TG 9:0_16:0_18:2

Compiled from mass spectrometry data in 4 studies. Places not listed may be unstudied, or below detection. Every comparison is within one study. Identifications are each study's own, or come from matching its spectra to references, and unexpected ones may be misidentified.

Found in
- adrenal gland (Mus musculus) — 1 study
- brown adipose tissue (Mus musculus) — 1 study
- ear skin (Mus musculus) — 1 study
- kidney (Mus musculus) — 1 study
- liver (Mus musculus) — 1 study
- skeletal muscle (Mus musculus) — 1 study
- testis (Mus musculus) — 1 study
- white adipose tissue (Mus musculus) — 1 study
- lung airways (Mus musculus) — 1 study
- adipose tissue (Mus musculus) — 1 study
- lung (Mus musculus) — 1 study

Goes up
- ozone vs filtered air, saline-sensitized — microdissected lung airways of adult male BALB/c mice — 1.9-fold (n=8)

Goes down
- house dust mite sensitization vs saline, filtered air — microdissected lung airways of adult male BALB/c mice — 2.7-fold (n=8)